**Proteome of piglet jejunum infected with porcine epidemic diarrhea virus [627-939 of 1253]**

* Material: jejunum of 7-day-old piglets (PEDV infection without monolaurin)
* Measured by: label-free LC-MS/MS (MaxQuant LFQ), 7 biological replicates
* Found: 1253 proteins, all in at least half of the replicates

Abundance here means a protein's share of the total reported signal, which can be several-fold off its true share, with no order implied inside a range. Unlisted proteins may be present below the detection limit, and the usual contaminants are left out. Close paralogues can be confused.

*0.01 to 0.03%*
ABAT (4-aminobutyrate aminotransferase, mitochondrial) [P80147]; ACADL (Long-chain specific acyl-CoA dehydrogenase, mitochondrial) [P79274]; ACAT1 (Acetyl-CoA acetyltransferase, mitochondrial) [I3LP02]; ACAT2 (Acetyl-CoA acetyltransferase 2) [F1SB62]; ACOX1 (Acyl-coenzyme A oxidase) [F1RVZ1]; ACSS1 (Acetyl-coenzyme A synthetase) [A0A287BA23]; ACTR1A (Alpha-centractin) [F2Z5G5]; AK3 (Adenylate kinase 3) [F1SK45]; AKR1B1 (Aldo-keto reductase family 1 member B1) [P80276]; AKR1E2 (1,5-anhydro-D-fructose reductase) [P82125]; AKR7A2 (Aflatoxin B1 aldehyde reductase member 4) [F1SUP1]; ALDH1A3 (Aldehyde dehydrogenase 1 family member A3) [I3LTV1]; ALDH1B1 (Aldehyde dehydrogenase 1A1) [F1ST54]; ALDH7A1 (Alpha-aminoadipic semialdehyde dehydrogenase) [A0A287ADK3]; ALOX15 (Polyunsaturated fatty acid lipoxygenase ALOX15) [P16469]; AP1G1 (AP-1 complex subunit gamma) [F1S3C7]; AP2M1 (AP-2 complex subunit mu) [A0A286ZPR1]; ARL1 (ADP-ribosylation factor-like protein 1) [Q52NJ5]; ARPC5 (Actin-related protein 2/3 complex subunit 5) [B5APV0]; ATP6V1B2 (Vacuolar proton pump subunit B) [F1RMZ8]; BCAP31 (B-cell receptor-associated protein) [F1S2A8]; BDH2 (Dehydrogenase/reductase SDR family member 6) [I3LHC8]; BPNT1 (3'(2'),5'-bisphosphate nucleotidase 1) [A0A287AYZ7]; BTF3 (Transcription factor BTF3) [A0A287BJ88]; BZW2 (eIF5-mimic protein 1) [I3LNP9]; C1H15orf48 (Chromosome 1 C15orf48 homolog) [F1SN46]; C1QBP (Complement component 1 Q subcomponent-binding protein, mitochondrial) [A0A0D5BWD2]; CACYBP (Calcyclin-binding protein) [F1S710]; CAMK2D (Calcium/calmodulin-dependent protein kinase type II subunit delta) [Q95266].
CAPN2 (Calpain-2 catalytic subunit) [I3LQD3]; CAPRIN1 (Cell cycle associated protein 1) [A0A287BDU1]; CAV1 (Caveolin-1) [Q6RVA9]; CD2AP (SH3 domain-containing kinase-binding protein 1) [M3VH74]; CD44 (CD44 antigen) [K7GM14]; CDH1 (Cadherin-1) [A0A287BPL8]; CLIC4 (Chloride intracellular channel protein) [A0A287ADH9]; CLINT1 (Clathrin interactor 1) [A0A287AP85]; CNBP (CCHC-type zinc finger nucleic acid binding protein) [A0A287AIM5]; CNP (2',3'-cyclic-nucleotide 3'-phosphodiesterase) [A0A287A9L8]; COL6A1 (Collagen type VI alpha 1 chain) [A0A287B5M9]; COL6A2 (Collagen alpha-2(VI) chain) [I3LQ84]; COPZ1 (Coatomer subunit zeta) [A0A287AWH8]; CORO1C (Coronin) [F1RGA9]; CPT2 (Carnitine O-palmitoyltransferase 2, mitochondrial) [F1S764]; CTNNB1PE=1SV=1 (Beta-catenin) [Q8WNW4]; CTNND1 (Catenin delta 1) [A0A287BEQ9]; DAD1 (Dolichyl-diphosphooligosaccharide--protein glycosyltransferase subunit DAD1) [Q29036]; DCPS (m7GpppX diphosphatase) [Q8MIZ3]; DCTN1 (Dynactin subunit 1) [A0A287B8J2]; DCTN2 (Dynactin subunit 2) [A0A5G2QD80]; DDB1 (DNA damage-binding protein 1) [F1RIE2]; DDX5 (Probable ATP-dependent RNA helicase DDX5) [A0A286ZM27]; DHDH (Trans-1,2-dihydrobenzene-1,2-diol dehydrogenase) [Q9TV69]; DNAJA2 (DnaJ homolog subfamily A member 2) [K7GPK2]; DNPEP (Aspartyl aminopeptidase) [F1SR76]; EFTUD2 (116 kDa U5 small nuclear ribonucleoprotein component) [F1RQZ9]; EIF1B (Eukaryotic translation initiation factor 1b) [P61220]; EIF3I (Serine-threonine kinase receptor-associated protein) [F1SV90].
EIF3L (Eukaryotic translation initiation factor 3 subunit L) [F1SKN5]; EIF3M (Eukaryotic translation initiation factor 3 subunit M) [F1SGR0]; EIF4G2 (Eukaryotic translation initiation factor 4 gamma 2) [A0A287BKE1]; ELAVL1 (ELAV-like protein) [D3K5N7]; EML4 (Echinoderm microtubule-associated protein-like 4) [A0A287AUD1]; ENPEP (Glutamyl aminopeptidase) [Q95334]; EPHX1 (Epoxide hydrolase 1) [P79381]; EPS8L3 (EPS8 signaling adaptor L3) [F1S606]; ESD (S-formylglutathione hydrolase) [Q9GJT2]; ESYT1 (Extended synaptotagmin 1) [A0A287AH93]; ETF1 (Eukaryotic peptide chain release factor subunit 1) [F2Z505]; FABP3 (Fatty acid-binding protein, heart) [O02772]; FARSA (phenylalanine--tRNA ligase) [A0A287BRE0]; FARSB (Phenylalanine--tRNA ligase beta subunit) [I3LUM8]; FGD4 (Dynamin-1-like protein) [A0A287BMW9]; FKBP3 (peptidylprolyl isomerase) [I3LR51]; FKBP5 (peptidylprolyl isomerase) [A0A023PN04]; FUBP1 (Far upstream element-binding protein 1) [A0A287BMF7]; GART (Trifunctional purine biosynthetic protein adenosine-3) [I3LP37]; GIMAP4 (GTPase IMAP family member 4) [K9IVM5]; GLRX3 (PKC-interacting cousin of thioredoxin) [A0A287BFB8]; GMPR2 (GMP reductase) [F1SGN8]; GNA11/GNAQ (Guanine nucleotide-binding protein subunit alpha-11) [Q2XSV9]; GRPEL1 (GrpE protein homolog) [A0A287AD92]; H2AC12 (Histone H2A) [A0A287B0L6]; HEXA (Beta-hexosaminidase) [F1SI88]; HINT1 (Histidine triad nucleotide binding protein 1) [F1RKI3]; HNRNPDL (Heterogeneous nuclear ribonucleoprotein D-like) [A0A286ZYE7]; HNRNPUL2 (Heterogeneous nuclear ribonucleoprotein U-like protein 2) [I3LUR1].
HPRT1 (Hypoxanthine-guanine phosphoribosyltransferase) [Q45FY6]; HRG (Histidine-rich glycoprotein) [F1SFI5]; IDE (Insulin-degrading enzyme) [F1SC98]; IDH3G (Isocitrate dehydrogenase [NAD] subunit, mitochondrial) [A0A287A9X1]; IFI44 (Interferon-induced protein 44) [F1S9T2]; IFI44L (Interferon induced protein 44 like) [A0A287A9D3]; IFIT3 (Interferon-induced protein with tetratricopeptide repeats 1) [F1SCY1]; ILVBL (2-hydroxyacyl-CoA lyase 2) [A0A286ZIW5]; ITIH1 (Inter-alpha-trypsin inhibitor heavy chain H1) [Q29052]; KTN1 (Kinectin 1) [A0A286ZZV9]; LA-DRB-d (HLA class II histocompatibility antigen, DRB1-4 beta chain isoform X2) [Q31072]; LETM1 (Mitochondrial proton/calcium exchanger protein) [K7GSE0]; LGALS9 (Galectin) [A0A287AMM9]; LGMN (Legumain) [F1SD70]; LMAN2 (Lectin, mannose binding 2) [F1S3D5]; LMNB1 (Lamin-B1) [F1RKM0]; LOC100622780 (Thymopoietin) [A0A286ZRK0]; LOC110255331 (Uncharacterized protein) [A0A286ZVQ0]; LOC110262116 (Uncharacterized protein) [I3LTQ3]; LONP1 (Lon protease homolog, mitochondrial) [F1SBU7]; LXN (Latexin) [I3LN84]; MAGOHB (Mago homolog B, exon junction complex subunit) [F1SQ44]; MANF (Mesencephalic astrocyte-derived neurotrophic factor) [E0YLM4]; MCM3 (DNA replication licensing factor MCM3) [I3L7E5]; ME2 (Malic enzyme) [F1RPN9]; MGST1 (Microsomal glutathione S-transferase 1) [P79382]; MSH6 (DNA mismatch repair protein) [A0A287AEU7]; MTAP (S-methyl-5'-thioadenosine phosphorylase) [F1SNK3]; MX2 (Interferon-induced GTP-binding protein Mx2) [A7VK00].
MYO1D (Unconventional myosin-Id) [F1RKW9]; NANS (N-acetylneuraminate-9-phosphate synthase) [A0A286ZZZ4]; NAPA (NSF attachment protein alpha) [F1RLB6]; NASP (Nuclear autoantigenic sperm protein) [I3LRP1]; NCKAP1 (Nck-associated protein 1) [A0A287BQ29]; NDUFS1 (NADH-ubiquinone oxidoreductase 75 kDa subunit, mitochondrial) [A0A287BLV7]; NME3 (Nucleoside diphosphate kinase) [F1RG17]; NNT (NAD(P) transhydrogenase, mitochondrial) [F1SMG3]; NSDHL (Sterol-4-alpha-carboxylate 3-dehydrogenase, decarboxylating) [F1S2D0]; OGN (Mimecan) [A0A0H5ANC0]; OTC (Ornithine transcarbamylase, mitochondrial) [O19072]; OTUB1 (Ubiquitin thioesterase) [C5H0C6]; OXCT1 (Succinyl-CoA:3-ketoacid coenzyme A transferase 1, mitochondrial) [Q29551]; P62802 (Histone H4); PACSIN2 (Protein kinase C and casein kinase substrate in neurons 2) [A0A287BR41]; PALLD (Palladin) [F1RIW3]; PDLIM3 (PDZ and LIM domain protein 3) [Q6QGC0]; PDLIM7 (PDZ and LIM domain 7) [A0A287BEH6]; PEPD (Xaa-Pro dipeptidase) [I3LR43]; PHB2 (Prohibitin) [A0A287A7F6]; PIGR (Polymeric immunoglobulin receptor) [F1SEZ3]; PITPNA (Phosphatidylinositol transfer protein alpha isoform) [I3LRS8]; PITPNB (Phosphatidylinositol transfer protein beta isoform) [I3LGJ4]; PMM2 (Phosphomannomutase) [F1RKY8]; PNPT1 (Polyribonucleotide nucleotidyltransferase 1, mitochondrial) [A0A287AMV5]; PPID (Peptidyl-prolyl cis-trans isomerase D) [F1RTY6]; PPP1R7 (Protein phosphatase 1 regulatory subunit 7) [A0A287A2B2]; PPP2R2A (Serine/threonine-protein phosphatase 2A 55 kDa regulatory subunit B alpha isoform) [Q29090]; PRKACA (cAMP-dependent protein kinase catalytic subunit alpha) [P36887].
PRKCSH (Glucosidase 2 subunit beta) [F1S596]; PRPS2 (ribose-phosphate diphosphokinase) [K7GL74]; PSMB9 (Proteasome subunit beta) [Q2PYM7]; PSMD3 (26S proteasome non-ATPase regulatory subunit 3) [I3LL55]; PTGR1 (Prostaglandin reductase 1) [Q29073]; PZP (Pregnancy zone protein) [A0A287BN06]; Q29126 (Protein WAP-3); QDPR (Dihydropteridine reductase) [Q8MJ30]; RBBP4 (RB binding protein 4, chromatin remodeling factor) [I3LKT8]; REEP5 (Receptor expression-enhancing protein) [F1RLG5]; RPS15 (Small ribosomal subunit protein uS19) [P62844]; RUVBL2 (RuvB-like helicase) [F1RIP4]; SAR1B (Small COPII coat GTPase SAR1B) [Q5PYH3]; SCARB2 (Lysosome membrane protein 2) [F1RYT3]; SEC24C (SEC24 homolog C, COPII coat complex component) [A0A286ZQ28]; SEC24D (SEC24 homolog D, COPII coat complex component) [F1S155]; SEC31A (Protein transport protein Sec31A) [A0A287B0H0]; SEC61A1 (SEC61 translocon subunit alpha 1) [I3LD13]; SHMT1 (Serine hydroxymethyltransferase) [A0A286ZN35]; SLC25A3 (Solute carrier family 25 member 3) [F1SQT3]; SMS (Spermine synthase) [K7GPY8]; SNX12 (Sorting nexin 12) [A0A286ZKH8]; SNX2 (Sorting nexin-2) [A0A287BMK7]; SNX6 (Sorting nexin) [A0A287AGT7]; SORD (Sorbitol dehydrogenase) [A0A287AT21]; SQOR (Sulfide:quinone oxidoreductase, mitochondrial) [A0A287BF08]; SRI (Sorcin) [A0A287AR67]; SRP54 (Signal recognition particle 54 kDa protein) [F2Z5M9]; SRSF1 (Serine/arginine-rich splicing factor 1) [Q3YLA6].
SRSF7 (Serine/arginine-rich splicing factor 7) [F1S4R5]; TAP1 (Antigen peptide transporter 1) [A5D9J3]; TCN1 (Transcobalamin-1) [P17630]; TES (Testin) [Q2QLE3]; TFG (Trafficking from ER to golgi regulator) [I3LNI2]; TM9SF4 (Transmembrane 9 superfamily member) [A0A287BSC9]; TMED4 (Transmembrane p24 trafficking protein 4) [F1SSH7]; TMEM19 (Ras-related protein Rab-21) [A0A287A4W6]; TPD52 (Tumor protein D52) [A0A286ZLX7]; TRIM31 (Tripartite motif containing 31) [F1RYH5]; TST (Sulfurtransferase) [F1SKL2]; TUBB1PE=1SV=1 (Tubulin beta chain) [P02554]; TUBB6 (Tubulin beta chain) [A0A287B749]; TWF1 (Twinfilin-1) [F1SGZ8]; TXNDC17 (Thioredoxin domain-containing protein 17) [A0A286ZZM7]; TXNRD1 (Thioredoxin reductase 1, cytoplasmic) [Q9MYY8]; UBE2M (NEDD8-conjugating enzyme UBC12) [A0A287BNE4]; UFM1 (Ubiquitin-fold modifier 1) [M3UZ42]; UMPS (Uridine 5'-monophosphate synthase) [F1SQ55]; VAPB (Vesicle-associated membrane protein-associated protein B) [A5GFS8]; VASP (Vasodilator-stimulated phosphoprotein) [A0A286ZJ91]; VAT1 (Synaptic vesicle membrane protein VAT-1 homolog) [I3L9V2]; VPS4B (vesicle-fusing ATPase) [A0A287BA12].

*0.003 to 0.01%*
ABHD6 (Monoacylglycerol lipase ABHD6) [A0A287A2V4]; ACADVL (Very long-chain specific acyl-CoA dehydrogenase, mitochondrial) [F1ST43]; ADSS2 (Adenylosuccinate synthetase isozyme 2) [A4Z6H1]; AK1 (Adenylate kinase isoenzyme 1) [P00571]; AOC1 (Diamine oxidase [copper-containing]) [Q9TRC7]; AP3D1 (AP-3 complex subunit delta-1) [M3VK02]; APOC3 (Apolipoprotein C-III) [P27917]; ARF6 (ADP-ribosylation factor 6) [Q007T5]; ARPC1A (Actin-related protein 2/3 complex subunit) [F1REX9]; ASPH (Aspartyl/asparaginyl beta-hydroxylase) [I3LIP6]; ASRGL1 (Isoaspartyl peptidase/L-asparaginase) [F1RPW8]; ATP1B1 (Sodium/potassium-transporting ATPase subunit beta-1) [P05027]; BLVRB (Flavin reductase (NADPH)) [I3LQH7]; CCAR2 (Cell cycle and apoptosis regulator 2) [F1RMA3]; CD47 (Leukocyte surface antigen CD47) [Q9GKE8]; CFH (Complement factor H) [A0A287AJV9]; CMPK2 (UMP-CMP kinase 2, mitochondrial) [F1S9L3]; CNN3 (Calponin) [F1S543]; COLGALT1 (procollagen galactosyltransferase) [A0A287AXP9]; COPS4 (COP9 signalosome complex subunit 4) [A7Y521]; CORO2A (Coronin) [F1SSG3]; COX5A (Cytochrome c oxidase subunit 5A, mitochondrial) [F1SJ34]; COX5B (Cytochrome c oxidase subunit 5B, mitochondrial) [Q5S3G4]; COX6B (Cytochrome c oxidase subunit 6B1) [F1RLH7]; CPT1A (Carnitine O-palmitoyltransferase 1, muscle isoform) [F1RY67]; CTBP1 (C-terminal-binding protein 1) [A0A287AM09]; CYC1 (Cytochrome c1, heme protein, mitochondrial) [A0A287AZF9]; CYFIP2 (Cytoplasmic FMR1-interacting protein) [A0A287AVV3]; DDX19B (RNA helicase) [F1S432]; DNAJB11 (DnaJ homolog subfamily B member 11) [F1SFJ8].
DSG2 (Desmoglein 2) [A0A287ATF2]; DYNLL1 (Dynein light chain) [D9U8D1]; ECPAS (Proteasome adapter and scaffold protein ECM29) [F1SNC6]; EHHADH (Peroxisomal bifunctional enzyme) [A0A287ACP9]; EIF1AX (Eukaryotic translation initiation factor 4C) [A0A287AKZ5]; EIF4H (Eukaryotic translation initiation factor 4H) [I3L594]; ELOC (Elongin-C) [F2Z545]; EPX (Lactoperoxidase) [F1RSB4]; ERO1A (ERO1-like protein alpha) [B6CVD7]; FADD (FAS-associated death domain protein) [Q56VC2]; FKBP2 (peptidylprolyl isomerase) [A0A287ACX4]; FUS (RNA-binding protein FUS) [K7GSY7]; GLS (glutaminase) [F1SN47]; GMPS (GMP synthase [glutamine-hydrolyzing]) [A0A286ZY37]; H6PD (GDH/6PGL endoplasmic bifunctional protein) [A0A287BKE8]; HACD3 (Very-long-chain (3R)-3-hydroxyacyl-CoA dehydratase) [F1SJK6]; IMPDH2 (Inosine-5'-monophosphate dehydrogenase) [F1SKI5]; ITGA5 (Integrin alpha-5) [F1SR53]; LAMC1 (Laminin subunit gamma-1) [F1S663]; LGALS3BP (Galectin-3-binding protein) [A0A287A604]; LIMS1 (LIM and senescent cell antigen-like-containing domain protein) [A0A287BTD0]; LMAN1 (Lectin, mannose binding 1) [F1SMS8]; LOC100736733 (Uncharacterized protein) [A0A287AW99]; LOC110255234PE=1SV=1 (Liver carboxylesterase) [Q29550]; LOC110258323 (Protein S100) [A0A286ZP11]; MATR3 (Matrin 3) [A0A286ZW34]; MCM2 (DNA replication licensing factor MCM2) [F1SPF3]; MCM7 (DNA replication licensing factor MCM7) [A0A287BDU2]; METAP2 (Methionine aminopeptidase 2) [A0A287AD42]; MYBBP1A (MYB binding protein 1a) [A0A286ZYY8].
NAPRT1 (Nicotinate phosphoribosyltransferase) [M3TYR7]; NCALD (Neurocalcin-delta) [F2Z561]; NHERF1 (Na(+)/H(+) exchange regulatory cofactor NHE-RF) [A0A287AAH4]; NONO (Non-POU domain-containing octamer-binding protein) [I3LSU1]; NT5C3A (5'-nucleotidase) [I3LCJ3]; NUMA1 (Nuclear mitotic apparatus protein 1) [A0A286ZN81]; PAK2 (non-specific serine/threonine protein kinase) [F1SQW0]; PAPSS2 (3'-phosphoadenosine 5'-phosphosulfate synthase 2) [K7GRA6]; PCMT1 (Protein-L-isoaspartate(D-aspartate) O-methyltransferase) [P80895]; PDCD4 (Programmed cell death protein 4) [F1S5L7]; PDHA1 (Pyruvate dehydrogenase E1 component subunit alpha, somatic form, mitochondrial) [P29804]; PEA15 (Astrocytic phosphoprotein PEA-15) [A0A287AC69]; PLCB3 (1-phosphatidylinositol 4,5-bisphosphate phosphodiesterase) [F1RQ08]; PRPF19 (Pre-mRNA-processing factor 19) [B2CCY7]; PRRC1 (Protein PRRC1) [F1RKK5]; PSMB7 (Proteasome subunit beta type-7) [A1XQU1]; PSMD7 (26S proteasome non-ATPase regulatory subunit 7) [A0A287AEH0]; PSME3 (Proteasome activator complex subunit 3) [P61291]; PTPRC (Receptor-type tyrosine-protein phosphatase C) [F1S5F1]; RBM39 (RNA-binding protein 39) [A0A286ZZA4]; RBMX (RNA binding motif protein X-linked) [K7GRX3]; RCC2 (Protein RCC2) [F1SUQ8]; RCN3 (Reticulocalbin-3) [I3LMU6]; RPL26 (Ribosomal protein L26) [I3L7Y1]; RPL36A (Large ribosomal subunit protein eL42) [P83884]; RTN3 (Reticulon) [A0A287BB01]; S100A6 (Protein S100-A6) [Q2EN75]; SAMHD1 (Deoxynucleoside triphosphate triphosphohydrolase SAMHD1) [I3LSQ7]; SAR1A (Small COPII coat GTPase SAR1A) [Q52NJ3]; SBDS (Ribosome maturation protein SBDS) [F1RJJ3].
SDHB (Succinate dehydrogenase [ubiquinone] iron-sulfur subunit, mitochondrial) [Q007T0]; SEC13 (Protein SEC13 homolog) [F1SQA9]; SEC61B (SEC61 translocon subunit beta) [F2Z5P0]; SEPTIN6 (Septin) [K7GR37]; SF3B3 (Splicing factor 3B subunit 3) [A0A287AG93]; SH3BGRL (SH3 domain-binding glutamic acid-rich-like protein) [F1S1R4]; SH3GL1 (Endophilin-A2) [F1S7L8]; SLC27A4 (long-chain-fatty-acid--CoA ligase) [A0A287BMB3]; SLC3A2 (Solute carrier family 3 member 2) [I3LB80]; SLMAP (Sarcolemma associated protein) [A0A287B0G1]; SMTN (Smoothelin) [F1RPD7]; SNRNP200 (U5 small nuclear ribonucleoprotein 200 kDa helicase) [K9J4V0]; SNRPE (Small nuclear ribonucleoprotein E) [A1XQR9]; SNRPN (Small nuclear ribonucleoprotein-associated protein) [I3LBT8]; SRP68 (Signal recognition particle subunit SRP68) [F1RW08]; STK24 (Serine/threonine-protein kinase 24) [F1RP42]; SUCLA2 (Succinate--CoA ligase [ADP-forming] subunit beta, mitochondrial) [O97580]; SUMO2/SUMO4 (Small ubiquitin-related modifier 2) [P61958]; TGFB1I1 (Transforming growth factor beta-1-induced transcript 1 protein) [A0A287B6W1]; TSN (Translin) [F1RXY7]; U2AF2 (Splicing factor U2AF subunit) [I3W8V7]; UCHL1 (Ubiquitin carboxyl-terminal hydrolase isozyme L1) [Q6SEG5]; UGP2 (UTP--glucose-1-phosphate uridylyltransferase) [P79303]; UQCRC2 (Cytochrome b-c1 complex subunit 2, mitochondrial) [F1RPD2]; VARS1 (Valine--tRNA ligase) [A0A287BPW4]; ZYX (Zyxin) [F1SRV9].